## FRS1 – Phenylalanine--tRNA ligase beta subunit, Saccharomyces cerevisiae

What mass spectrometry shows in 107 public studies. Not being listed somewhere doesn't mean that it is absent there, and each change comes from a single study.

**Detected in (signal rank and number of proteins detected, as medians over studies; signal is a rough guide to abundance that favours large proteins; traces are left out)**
cultured cells: rank 260 of 2800 (94 studies, middle half 200 to 350)
meiotic cells: rank 390 of 2600 (1 study)
colonies: rank 420 of 2500 (1 study)

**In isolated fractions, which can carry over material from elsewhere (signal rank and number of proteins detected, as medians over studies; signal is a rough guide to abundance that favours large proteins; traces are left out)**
cultured cells, soluble fraction: rank 170 of 2700 (3 studies, 110 to 240)
cultured cells, cytosol: rank 230 of 2600 (1 study)
cultured cells, insoluble fraction: rank 350 of 3000 (2 studies, 260 to 440)
cultured cells, polysome fraction F2 (disomes): rank 270 of 920 (1 study)
cultured cells, monosome fraction F1: rank 280 of 1000 (1 study)
cultured cells, nucleus: rank 590 of 3400 (2 studies, 540 to 640)
cultured cells, 24,000 g pellet: rank 680 of 3400 (1 study)
cultured cells, 12,000 g pellet: rank 720 of 3600 (1 study)
cultured cells, chromatin: rank 810 of 4300 (2 studies, 780 to 840)
cultured cells, 1,000 g pellet: rank 770 of 3900 (1 study)
cultured cells, 3,000 g pellet: rank 810 of 3900 (1 study)
cultured cells, 6,000 g pellet: rank 960 of 4000 (1 study)
cultured cells, mitochondria: rank 930 of 3300 (2 studies, 780 to 1100)

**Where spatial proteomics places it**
cytosol: yeast cells

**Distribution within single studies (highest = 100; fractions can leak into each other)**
fractions of cultured cells: whole 100, crude membranes 16, carbonate-washed membranes 8, ER membranes, Rtn1 immunoisolation 8
fractions of cultured cells: 100 kDa filter retentate 100, 50 kDa filter retentate 27, 30 kDa filter retentate 19
fractions of cultured cells: cytosol 100, 3,000 g pellet 25, 1,000 g pellet 24, 12,000 g pellet 19, down to 78,000 g pellet 9

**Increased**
42 °C for 60 min vs 25 °C, Hsf1-depleted Msn2/4-deleted cells, in Saccharomyces cerevisiae cells: 1.5× (n=3)
Hsf1 depletion with Msn2/Msn4 deletion vs wild type, at 37 °C for 60 min, in Saccharomyces cerevisiae cells: 1.7× (n=3)
37 °C vs 23 °C in wild type, in mitochondria isolated from Saccharomyces cerevisiae YPH499 cells: 1.5× (n=4)

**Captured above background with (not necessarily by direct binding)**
Prp43-TAP pull-down vs untagged control pull-down, in TAP pull-downs from Saccharomyces cerevisiae BY4741 cells grown in YPD: quantified only in Prp43-TAP (n=4)

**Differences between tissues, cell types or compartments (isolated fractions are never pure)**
pellet vs supernatant fraction, unstressed, in high-speed sedimentation fractions of cross-linked lysate of Saccharomyces cerevisiae cells expressing Myc-tagged Tpk3: 52× lower (n=3)
Elo3-isolated ER membranes vs whole cell lysate, in Saccharomyces cerevisiae cells expressing Elo3 bait grown in SCD complete medium: 5.8× lower (n=3)
Rtn1-isolated ER membranes vs whole cell lysate, in Saccharomyces cerevisiae cells expressing Rtn1 bait grown in SCD complete medium: 5.5× lower (n=3)

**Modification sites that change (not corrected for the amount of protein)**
S331 phosphorylation (P15624): nitrogen starvation vs exponential growth, wild type, in Saccharomyces cerevisiae wild-type cells grown in synthetic dextrose complete medium: 1.7× higher (n=6)